Title: Mus musculus Recql5 ATP-dependent DNA helicase Q5

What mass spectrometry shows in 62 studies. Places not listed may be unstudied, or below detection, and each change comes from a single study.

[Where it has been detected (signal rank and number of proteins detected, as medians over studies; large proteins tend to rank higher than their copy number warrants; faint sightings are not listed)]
* neural stem cells — no. 670 of 6200 (2 studies, 420 to 920)
* quadriceps muscle — no. 550 of 3100 (1 study)
* cancer-associated fibroblasts — no. 830 of 5500 (1 study)
* pancreatic cancer cells — no. 1000 of 7100 (1 study)
* Ba/F3 cells — no. 1200 of 5700 (1 study)
* muscle stem cells — no. 1400 of 6900 (1 study)
* CGR8 cells — no. 1400 of 6000 (1 study)
* cortical GFP-negative cells — no. 1300 of 4700 (1 study)
* pluripotent stem cells — no. 1700 of 7000 (1 study)
* heart — no. 2000 of 5500 (5 studies, 620 to 3300)
* IMG microglial cells — no. 2700 of 7700 (2 studies, 360 to 4900)
* E0771 cells — no. 2400 of 6000 (1 study)
* embryonic stem cells — no. 2600 of 6400 (9 studies, middle half 560 to 4600)
* BV-2 cells — no. 3000 of 8100 (1 study)
* bone marrow inflammatory monocytes — no. 2800 of 6700 (1 study)
* B16 cells — no. 2700 of 5600 (1 study)
* gastruloids — no. 2700 of 5000 (1 study)
* LLC cells — no. 2800 of 5500 (1 study)
* intestine — no. 3500 of 7800 (2 studies, 3400 to 3600)
* B cells — no. 3400 of 7200 (2 studies, 2700 to 4000)
* embryonic fibroblasts — no. 3200 of 6400 (3 studies, 360 to 4100)
* posterior presomitic mesoderm — no. 3800 of 7800 (1 study)
* anterior presomitic mesoderm — no. 3800 of 7800 (1 study)
* somites — no. 3900 of 7800 (1 study)
* blood progenitor cells — no. 4100 of 8300 (1 study)
* hematopoietic progenitor cells — no. 3800 of 6600 (1 study)
* spleen B cells — no. 3800 of 5900 (2 studies, 3700 to 3900)
* T cells — no. 4200 of 6800 (2 studies, 3900 to 4500)
* CD8+ T cells — no. 4300 of 6800 (5 studies, 820 to 4700)
* spermatocytes — no. 4400 of 7000 (1 study)
* brain — no. 4600 of 7400 (1 study)
* Th2 cells — no. 4500 of 7100 (1 study)
* lymph node T cells — no. 4600 of 7000 (1 study)
* CD4+ T cells — no. 4700 of 7100 (1 study)
* B16-F10 cells — no. 4800 of 7400 (1 study)

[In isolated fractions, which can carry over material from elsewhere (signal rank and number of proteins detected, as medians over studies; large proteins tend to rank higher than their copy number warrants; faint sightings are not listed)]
* liver, nuclear extract — no. 680 of 6500 (1 study)
* pluripotent stem cells, chromatin — no. 730 of 5600 (1 study)
* lung, nuclear extract — no. 1300 of 7400 (1 study)
* kidney, nuclear extract — no. 1300 of 7200 (1 study)
* embryonic stem cells, chromatin — no. 2400 of 7900 (1 study)

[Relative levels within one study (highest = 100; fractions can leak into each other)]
* BV-2 cells 100, microglia 10, cultured microglia 1
* fractions of neural stem cells: cytosol 100, whole 44, nucleus 22

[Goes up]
* LPS and IL-4 (24 h) vs naive [CD19+ B cells sorted from lymph nodes of adult C57BL/6 mice]: 1.5× (n=3)
* anti-IgM (40 h) vs naive [B cells purified from lymph nodes of adult C57BL/6 mice]: 2.6× (n=3)
* anti-IgM + anti-CD40 (40 h) vs naive [B cells purified from lymph nodes of adult C57BL/6 mice]: 2.1× (n=3)
* CD3/CD28 stimulation for 48 h vs not stimulated, Foxk1 knockout [CD8+ T cells from wild-type mice]: 1.5× (n=4)
* spared nerve injury vs sham, 10 days after surgery [L3-5 dorsal root ganglia of 12-week-old male mice]: 2.8× (n=6)
* 450 mOsm/l medium vs 350 mOsm/l control, both at 37 °C [quiescent primary lung fibroblasts from mice, grown to confluence in culture]: 2× (n=2)
* round spermatids vs late diplotene spermatocytes [sorted male germ cells from mouse testis]: 2.5× (n=3)

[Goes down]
* TLR9 ligand added vs none, in wild-type B cells stimulated with anti-IgM and anti-CD40 [splenic CD23+ B cells from mice, purified and stimulated in vitro]: 1.4× (n=4)
* TLR9 ligand added vs none, in Rock1 knockout B cells stimulated with anti-IgM and anti-CD40 [splenic CD23+ B cells from mice, purified and stimulated in vitro]: 1.4× (n=4)
* Compound 27 Elovl1 inhibitor (5 days) vs vehicle [cytoplasmic fraction of bone marrow cells from INR leukemic mice co-cultured with bone marrow endothelial cells]: 1.6× (n=3)
* 2iL to serum/LIF for 1 day vs 2iL [mouse E14Tg2a embryonic stem cells]: 1.6× (n=3)
* 48 h vs 0 h [mouse embryonic stem cell-derived gastruloids]: 2× (n=3)
* partial hepatectomy vs control [liver of mice]: 1.6× (n=7)
* 32 °C vs 37 °C, both in 350 mOsm/l medium [quiescent primary lung fibroblasts from mice, grown to confluence in culture]: 1.9× (n=2)

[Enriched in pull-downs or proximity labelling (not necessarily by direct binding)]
* anti-RNAPII pull-down vs IgG control, DMSO-treated cells [immunoprecipitates from mouse DPY30-mAID embryonic stem cells]: 11× (n=3)
* anti-RNAPII pull-down vs IgG control, auxin-treated cells (8 h) [immunoprecipitates from mouse DPY30-mAID embryonic stem cells]: 10× (n=3)

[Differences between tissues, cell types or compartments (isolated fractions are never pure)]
* kidney vs liver, ZT4 [Mus musculus nuclear extract]: 2.1× lower (n=3)
* kidney vs liver, ZT7 [Mus musculus nuclear extract]: 4× lower (n=3)
* lung vs liver, ZT7 [Mus musculus nuclear extract]: 3.8× lower (n=3)
* lung vs liver, ZT10 [Mus musculus nuclear extract]: 3.5× lower (n=3)
* nucleus vs whole cell input [mouse neural stem cells]: 2× lower (n=4)
* nucleus vs cytosol [mouse neural stem cells]: 4.7× lower (n=4)

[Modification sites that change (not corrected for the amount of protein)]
* S489 and/or S492 phosphorylation (Q8VID5): Fgfr2 lacking exon 18 overexpression vs GFP [mouse NMuMG mammary epithelial cells stably expressing the indicated construct]: 1.8× lower (n=4)
* S489 and/or S492 phosphorylation (Q8VID5): Fgfr2 lacking exon 18 fused to Bicc1 vs full-length Fgfr2 fused to Bicc1 [mouse NMuMG mammary epithelial cells stably expressing the indicated construct]: 1.6× lower (n=3)
* S773 phosphorylation (Q8VID5): HBSS starvation (1 h) vs fed DMEM, in ULK1-re-expressing cells [ULK1/ULK2 double knockout mouse embryonic fibroblasts]: 1.6× higher (n=5)
* S783 phosphorylation (Q8VID5): ruxolitinib and EPO vs EPO alone, wild-type JAK2 [mouse Ba/F3 pro-B cells expressing JAK2]: 3× higher (n=4)
* T771 phosphorylation (Q8VID5): 450 mOsm/l medium vs 350 mOsm/l control, both at 37 °C [quiescent primary lung fibroblasts from mice, grown to confluence in culture]: 1.4× lower (n=2)
* T771 phosphorylation (Q8VID5): 32 °C vs 37 °C, both in 350 mOsm/l medium [quiescent primary lung fibroblasts from mice, grown to confluence in culture]: 1.4× higher (n=2)